## Sus scrofa ISOC2, Isochorismatase domain containing 2

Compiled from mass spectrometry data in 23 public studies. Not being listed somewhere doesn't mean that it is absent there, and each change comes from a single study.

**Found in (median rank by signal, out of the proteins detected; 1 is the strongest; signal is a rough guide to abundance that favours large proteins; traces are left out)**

- left ventricle: #360 of 5000 (1 study)
- right atrium: #390 of 5200 (1 study)
- right ventricle: #410 of 5000 (1 study)
- left atrium: #420 of 5200 (1 study)
- heart: #310 of 1400 (1 study)
- heart left ventricle: #420 of 2400 (2 studies, 410 to 430)
- heart: #430 of 2400 (1 study)
- pancreas: #880 of 6500 (2 studies, 880 to 890)
- liver: #1000 of 3700 (2 studies, 820 to 1300)
- vocal fold: #750 of 1600 (1 study)
- skeletal muscle: #1100 of 3000 (1 study)
- glomerulus: #900 of 1400 (1 study)
- lung: #2000 of 6100 (1 study)
- pituitary gland: #2100 of 6400 (1 study)
- pancreatic ductal organoids: #2400 of 8300 (1 study)
- longissimus dorsi muscle: #1900 of 5100 (1 study)
- distal colon: #1500 of 3200 (1 study)
- cerebral cortex: #2000 of 4600 (1 study)
- kidney: #1700 of 3300 (1 study)
- caudate nucleus: #2100 of 5100 (1 study)
- granulosa cells: #2100 of 3700 (2 studies, 1500 to 2800)
- anterior pituitary cells: #3000 of 6400 (1 study)

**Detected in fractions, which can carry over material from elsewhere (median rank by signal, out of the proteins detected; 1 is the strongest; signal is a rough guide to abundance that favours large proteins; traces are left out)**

- heart, extracellular matrix: #130 of 530 (1 study)

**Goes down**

- longissimus dorsi muscle of small-body Lijiang pigs; 6 months vs 0 months old, small-body Lijiang pigs: 2.8x (n=3)
- skeletal muscle (tibialis cranialis) of 3.5-month-old pigs; Duchenne muscular dystrophy model (DMD exon 52 deletion) vs wild type: 3.7x (n=3)